**POU3F1 – POU domain, class 3, transcription factor 1, Homo sapiens**

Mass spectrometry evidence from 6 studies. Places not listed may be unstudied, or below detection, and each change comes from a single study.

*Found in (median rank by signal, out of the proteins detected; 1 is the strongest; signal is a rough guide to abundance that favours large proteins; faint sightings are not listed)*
  kidney cortex: #3800 of 6200 (1 study)

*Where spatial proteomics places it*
  nucleus: iNeurons

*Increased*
  day 3 of neuronal differentiation vs undifferentiated iPSCs — human KOLF2.1J iPSCs differentiated into neurons in culture — 1.9× (n=5)
  day 7 of neuronal differentiation vs undifferentiated iPSCs — human KOLF2.1J iPSCs differentiated into neurons in culture — 2.8× (n=5)
  day 10 of neuronal differentiation vs undifferentiated iPSCs — human KOLF2.1J iPSCs differentiated into neurons in culture — 2.2× (n=5)
  1 day vs 0 min of differentiation — human pluripotent stem cells differentiating into cerebral organoids — 1.5× (n=4)
  4 days vs 0 min of differentiation — human pluripotent stem cells differentiating into cerebral organoids — 2.5× (n=4)
  8 days vs 0 min of differentiation — human pluripotent stem cells differentiating into cerebral organoids — 1.9× (n=4)

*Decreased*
  embryoid body differentiation vs undifferentiated stem cells — embryoid bodies differentiated from human H9 embryonic stem cells vs human H9 embryonic stem cells — 1.4× (n=3)
  day 2 vs day 0 of neuronal differentiation — H9 human embryonic stem cells differentiating into induced neurons by NGN2 induction — 1.8× (n=2)

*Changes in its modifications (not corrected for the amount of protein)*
  S326 phosphorylation (Q03052): 8 days vs 0 min of differentiation — human pluripotent stem cells differentiating into cerebral organoids — 2.1× lower (n=4)